== Protein content of human umbilical cord blood plasma (1 to 138 of 277) ==

Commercial plasma prepared from human umbilical cord blood was digested with trypsin without depletion of abundant proteins. It was measured by microflow data-independent (SWATH) mass spectrometry with a short gradient. Proteins were identified using a library built from the same plasma. Without depletion, a few highly abundant carrier proteins, immunoglobulins and complement factors dominate the signal and limit how deep the list reaches.

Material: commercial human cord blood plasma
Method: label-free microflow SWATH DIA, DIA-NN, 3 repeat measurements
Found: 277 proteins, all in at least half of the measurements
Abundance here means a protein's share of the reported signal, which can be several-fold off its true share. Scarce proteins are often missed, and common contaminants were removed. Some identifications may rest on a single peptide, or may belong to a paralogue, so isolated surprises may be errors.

gene,name,amount (ppm)
ALB,Albumin,400000
IGHG1,Immunoglobulin heavy constant gamma 1,110000
TF,Serotransferrin,46000
A2M,Alpha-2-macroglobulin,35000
APOA1,Apolipoprotein A-I,31000
SERPINA1,Alpha-1-antitrypsin,20000
IGKC,Immunoglobulin kappa constant,18000
C3,Complement C3,17000
FGA,Fibrinogen alpha chain,15000
FGB,Fibrinogen beta chain,14000
IGLC7/IGLL5,Immunoglobulin lambda constant 7,11000
GC,Vitamin D-binding protein,9400
FGG,Fibrinogen gamma chain,9100
AHSG,Alpha-2-HS-glycoprotein,8800
HPX,Hemopexin,8800
IGHG2/IGHG3/IGHG4,Immunoglobulin heavy constant gamma 2,7500
ITIH2,Inter-alpha-trypsin inhibitor heavy chain H2,6000
APOC3,Apolipoprotein C-III,5800
C4A,Complement C4-A,5700
AMBP,Protein AMBP,5600
SERPINC1,Antithrombin-III,5500
APOH,Beta-2-glycoprotein 1,5200
KNG1,Kininogen-1,5200
IGLL5,Immunoglobulin lambda-like polypeptide 5,5100
VTN,Vitronectin,5100
SERPINA3,Alpha-1-antichymotrypsin,4500
SERPING1,Plasma protease C1 inhibitor,4400
A1BG,Alpha-1B-glycoprotein,4400
IGHG3,Immunoglobulin heavy constant gamma 3,4400
PLG,Plasminogen,4100
CP,Ceruloplasmin,3900
APOE,Apolipoprotein E,3800
AGT,Angiotensinogen,3800
ORM1,Alpha-1-acid glycoprotein 1,3700
CFB,Complement factor B,3500
HBA1,Hemoglobin subunit alpha,3200
CLU,Clusterin,3200
CFH,Complement factor H,3200
APOA2,Apolipoprotein A-II,2900
HBG1/HBG2,Hemoglobin subunit gamma-1,2800
C4BPA,C4b-binding protein alpha chain,2700
HBG2,Hemoglobin subunit gamma-2,2700
F2,Prothrombin,2700
IGHV6-1,Immunoglobulin heavy variable 6-1,2700
IGHG4,Immunoglobulin heavy constant gamma 4,2600
APOA4,Apolipoprotein A-IV,2600
C8B,Complement component C8 beta chain,2400
SERPINF2,Alpha-2-antiplasmin,2300
IGKV3-20,Immunoglobulin kappa variable 3-20,2300
AFM,Afamin,2300
ITIH1,Inter-alpha-trypsin inhibitor heavy chain H1,2300
ORM2,Alpha-1-acid glycoprotein 2,2200
NEO1,Neogenin,2100
SERPIND1,Heparin cofactor 2,2000
APOB,Apolipoprotein B-100,1900
IGHV3-7,Immunoglobulin heavy variable 3-7,1800
ITIH4,Inter-alpha-trypsin inhibitor heavy chain H4,1800
APOC1,Apolipoprotein C-I,1700
APOC2,Apolipoprotein C-II,1700
C1QB,Complement C1q subcomponent subunit B,1700
GSN,Gelsolin,1600
HBB,Hemoglobin subunit beta,1500
C1QC,Complement C1q subcomponent subunit C,1500
LUM,Lumican,1500
F12,Coagulation factor XII,1500
APOM,Apolipoprotein M,1500
RBP4,Retinol-binding protein 4,1500
PON1,Serum paraoxonase/arylesterase 1,1500
C5,Complement C5,1400
IGHV3-73/IGHV3-15/IGHV3-72,Immunoglobulin heavy variable 3-73,1300
CAMK2B,Calcium/calmodulin-dependent protein kinase type II subunit beta,1200
FN1,Fibronectin,1200
IGKV3-11/IGKV3D-11,Immunoglobulin kappa variable 3-11,1200
CDH5,Cadherin-5,1100
IGHV3OR16-9,Immunoglobulin heavy variable 3/OR16-9 (non-functional),1100
SAA4,Serum amyloid A-4 protein,1100
SERPINA6,Corticosteroid-binding globulin,1000
TG,Thyroglobulin,1000
APOD,Apolipoprotein D,1000
CFI,Complement factor I,950
SERPINF1,Pigment epithelium-derived factor,940
C1S,Complement C1s subcomponent,930
IGHM,Immunoglobulin heavy constant mu,900
PGLYRP2,N-acetylmuramoyl-L-alanine amidase,880
SERPINA7,Thyroxine-binding globulin,860
F10,Coagulation factor X,810
LRG1,Leucine-rich alpha-2-glycoprotein,810
C4B,Complement C4-B,800
IGHV4-38-2/IGHV4-59/IGHV4-39/…,Immunoglobulin heavy variable 4-38-2,790
C1R,Complement C1r subcomponent,760
TTR,Transthyretin,760
IGLV3-21,Immunoglobulin lambda variable 3-21,700
IGKV4-1,Immunoglobulin kappa variable 4-1,660
LPA,Apolipoprotein(a),660
SERPINA4,Kallistatin,650
CDC5L,Cell division cycle 5-like protein,640
ITIH3,Inter-alpha-trypsin inhibitor heavy chain H3,620
IGLC2/IGLC3,Immunoglobulin lambda constant 2,610
C2,Complement C2,600
FCN3,Ficolin-3,590
C7,Complement component C7,580
FBLN1,Fibulin-1,580
HRG,Histidine-rich glycoprotein,570
HPR,Haptoglobin-related protein,560
CPN2,Carboxypeptidase N subunit 2,550
C8A,Complement component C8 alpha chain,550
IGLV1-47,Immunoglobulin lambda variable 1-47,550
IGKV3D-7/IGKV3-15/IGKV3-7,Immunoglobulin kappa variable 3D-7,540
IGKV1-5,Immunoglobulin kappa variable 1-5,500
C6,Complement component C6,500
ACTC1/ACTG2/ACTB/…,"Actin, alpha cardiac muscle 1",490
ECM1,Extracellular matrix protein 1,480
PROS1,Vitamin K-dependent protein S,440
APCS,Serum amyloid P-component,430
CLEC3B,Tetranectin,420
C1QA,Complement C1q subcomponent subunit A,400
LGALS3BP,Galectin-3-binding protein,400
KLKB1,Plasma kallikrein,380
CFHR2,Complement factor H-related protein 2,380
ATRN,Attractin,380
CPN1,Carboxypeptidase N catalytic chain,380
PFN1,Profilin-1,380
IGHV2-70D,Immunoglobulin heavy variable 2-70D,370
IGKV2-28/IGKV2D-29/IGKV2D-40/…,Immunoglobulin kappa variable 2-28,370
HABP2,Factor VII-activating protease,370
F13B,Coagulation factor XIII B chain,360
IGLV2-11,Immunoglobulin lambda variable 2-11,350
AFP,Alpha-fetoprotein,340
APOL1,Apolipoprotein L1,320
IGKV3D-15,Immunoglobulin kappa variable 3D-15,300
C4BPB,C4b-binding protein beta chain,300
IGKV3D-20/IGKV3-20,Immunoglobulin kappa variable 3D-20,300
IGHV5-51,Immunoglobulin heavy variable 5-51,300
IGHV3-49,Immunoglobulin heavy variable 3-49,290
IGHV4-28,Immunoglobulin heavy variable 4-28,290
AZGP1,Zinc-alpha-2-glycoprotein,290
IGHV3-30/IGHV3-30-3/IGHV3-30-5/…,Immunoglobulin heavy variable 3-30,290
ACTB/ACTG1,"Actin, cytoplasmic 1",280

Albumin and immunoglobulin G lead the list, followed by transferrin, alpha-2-macroglobulin, apolipoprotein A-I, complement C3 and the three fibrinogen chains, the familiar plasma profile. Hemoglobin gamma chains are detected alongside alpha-globin, as expected for fetal blood, though hemoglobin can also come from red cell lysis during collection.